**aruH Arginine--pyruvate transaminase AruH, Pseudomonas aeruginosa**

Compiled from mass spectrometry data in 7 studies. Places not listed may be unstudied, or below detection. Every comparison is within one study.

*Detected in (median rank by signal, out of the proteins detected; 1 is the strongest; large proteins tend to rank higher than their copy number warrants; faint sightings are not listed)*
- cultured cells (Pseudomonas aeruginosa with Pseudomonas phage WCHPA-P1) [rank 1300 of 3400 (1 study)]
- cultured cells [rank 1700 of 3800 (5 studies, 990 to 2600)]
- cultured cells (Pseudomonas aeruginosa with Pseudomonas phage phiKZ) [rank 1600 of 2700 (1 study)]